**HNRNPM – Heterogeneous nuclear ribonucleoprotein M, Chlorocebus sabaeus**

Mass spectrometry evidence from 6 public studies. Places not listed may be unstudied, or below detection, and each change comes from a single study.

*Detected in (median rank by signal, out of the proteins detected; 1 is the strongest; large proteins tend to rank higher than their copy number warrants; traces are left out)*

* Vero E6 cells	no. 99 of 5100 (2 studies, 78 to 120)
* Vero E6 cells (Chlorocebus sabaeus with Severe acute respiratory syndrome coronavirus 2)	no. 120 of 4300 (5 studies, 62 to 420)
* COS-7 cells	no. 210 of 7900 (1 study)